SIGLEC8, Sialic acid-binding Ig-like lectin 8, Homo sapiens

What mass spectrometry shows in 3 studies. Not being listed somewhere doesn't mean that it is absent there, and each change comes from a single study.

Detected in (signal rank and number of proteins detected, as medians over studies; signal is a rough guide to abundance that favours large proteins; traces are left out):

• skin mast cells — rank 1400 of 2900 (1 study)
• adipose tissue mast cells — rank 1400 of 3000 (1 study)
• dermal fibroblasts — rank 3500 of 5700 (1 study)

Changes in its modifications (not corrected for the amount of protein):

• S421 phosphorylation (Q9NYZ4): human skin-derived mast cells cultured from skin; SCF (8 min) vs untreated: 4.7× higher (n=3)
• S421 phosphorylation (Q9NYZ4): human skin-derived mast cells cultured from skin; SCF (30 min) vs untreated: 4.5× higher (n=3)
• S421 phosphorylation (Q9NYZ4): human skin-derived mast cells cultured from foreskin tissue; SCF (8 min) vs untreated: 4.7× higher (n=3)
• S421 phosphorylation (Q9NYZ4): human skin-derived mast cells cultured from foreskin tissue; SCF (30 min) vs untreated: 4.5× higher (n=3)